LDOC1 – Protein LDOC1, Homo sapiens

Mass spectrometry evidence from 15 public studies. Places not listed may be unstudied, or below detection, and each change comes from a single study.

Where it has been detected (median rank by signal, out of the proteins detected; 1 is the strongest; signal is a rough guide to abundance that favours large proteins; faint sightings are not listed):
- lymphoma cell lines | #2300 of 9100 (1 study)
- NCI-H1975 cells | #3100 of 7900 (1 study)
- U251 cells | #2700 of 5400 (1 study)
- HAP1 cells | #3600 of 7600 (5 studies, 2600 to 5100)
- iPSC-derived cardiomyocytes | #5800 of 11000 (1 study)
- Flp-In 293 cells | #4900 of 7700 (1 study)

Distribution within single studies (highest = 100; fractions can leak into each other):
- CAL-51 cells 100, MDA-MB-157 cells 74, HCC38 cells 57, MCF7 cells 47, down to BT-20 cells 42
- MDA-MB-453 cells 100, HCC2157 cells 63, BT-549 cells 41, HCC1937 cells 27, down to MDA-MB-231 cells 21
- NCI-H1975 cells 100

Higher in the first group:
- 5 µM FRB44 vs untreated — patient-derived GNS166 glioma stem cells cultured as adherent neural stem cell cultures — 4.1-fold (n=4)
- 5 µM FRB56 vs untreated — patient-derived GNS166 glioma stem cells cultured as adherent neural stem cell cultures — 5.9-fold (n=4)
- gefitinib-resistant HCC827/GR vs parental HCC827 — human HCC827 lung adenocarcinoma cells — quantified only in GR resistant (n=3)
- elesclomol with CuCl2 vs vehicle (DMSO) — human HT-1080 fibrosarcoma cells — 1.4-fold (n=3)
- 8 uM Bortezomib (4 h) vs untreated, proliferative cells — human IMR90 lung fibroblasts — quantified only in Prolif. + Bortezomib (n=4)
- 8 uM Bortezomib (4 h) vs untreated, senescent cells — human IMR90 lung fibroblasts — 4-fold (n=4)